SPINK5 Ovoinhibitor, Gallus gallus

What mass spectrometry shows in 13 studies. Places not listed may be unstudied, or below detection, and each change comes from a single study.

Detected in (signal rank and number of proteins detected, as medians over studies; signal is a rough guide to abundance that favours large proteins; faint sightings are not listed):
bursa of Fabricius (Gallus gallus with Reticuloendotheliosis virus)  rank 76 of 5600 (1 study)
blood plasma  rank 42 of 410 (2 studies, 10 to 73)
egg yolk  rank 32 of 58 (1 study)
egg vitelline membrane  rank 47 of 120 (1 study)
breast muscle  rank 160 of 840 (2 studies, 120 to 200)
liver  rank 400 of 5300 (1 study)
midbrain  rank 620 of 5800 (1 study)
brain  rank 1500 of 6300 (1 study)
egg tooth  rank 760 of 1400 (1 study)

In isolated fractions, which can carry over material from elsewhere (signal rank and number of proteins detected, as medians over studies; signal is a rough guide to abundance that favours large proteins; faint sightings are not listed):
egg yolk, extracellular vesicles  rank 15 of 81 (1 study)

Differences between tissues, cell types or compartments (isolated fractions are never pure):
Gallus gallus embryo cells | migrasomes (collagen) vs cell body | 2.5x higher (n=3)